## Mus musculus 2210016L21Rik – RIKEN cDNA 2210016L21 gene

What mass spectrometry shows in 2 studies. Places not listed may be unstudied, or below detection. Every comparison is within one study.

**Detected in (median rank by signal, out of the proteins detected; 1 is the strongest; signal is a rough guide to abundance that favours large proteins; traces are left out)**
posterior presomitic mesoderm	#4100 of 7400 (1 study)
anterior presomitic mesoderm	#4400 of 7500 (1 study)
somites	#4500 of 7500 (1 study)

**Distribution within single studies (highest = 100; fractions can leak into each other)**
brain 100, kidney 79, liver 53

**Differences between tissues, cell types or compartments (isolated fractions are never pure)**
Mus musculus | liver vs brain | 1.9-fold lower (n=2)